Title: Equus caballus sarcoglycan, beta (43kDa dystrophin-associated glycoprotein) (SGCB)

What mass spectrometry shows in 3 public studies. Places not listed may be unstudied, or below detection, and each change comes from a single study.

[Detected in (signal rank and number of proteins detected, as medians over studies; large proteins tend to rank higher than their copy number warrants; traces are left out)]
• right ventricle | no. 670 of 4600 (1 study)
• left ventricle | no. 1000 of 3600 (2 studies, 640 to 1400)
• right atrium | no. 1100 of 3900 (2 studies, 660 to 1600)
• left atrium | no. 1200 of 3800 (2 studies, 770 to 1600)
• superficial digital flexor tendon | no. 2500 of 4600 (1 study)
• deep digital flexor tendon | no. 2500 of 3900 (1 study)